secE – Protein translocase subunit SecE, Mycobacterium tuberculosis

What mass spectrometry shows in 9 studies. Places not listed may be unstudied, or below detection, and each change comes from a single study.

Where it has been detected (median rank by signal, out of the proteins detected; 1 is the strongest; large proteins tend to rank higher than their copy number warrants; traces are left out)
  cultured cells | rank 1000 of 2100 (8 studies, middle half 810 to 1200)

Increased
  corramycin (0.125x MIC, 5 d) vs DMSO [Mycobacterium tuberculosis H37Ra cells grown in 7H9 medium with OADC]: 1.7-fold (n=4)

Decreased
  acid stress pH 4.5 vs pH 6.5 [cell lysate of Mycobacterium tuberculosis clinical isolate S169 cultures]: 1.9-fold (n=3)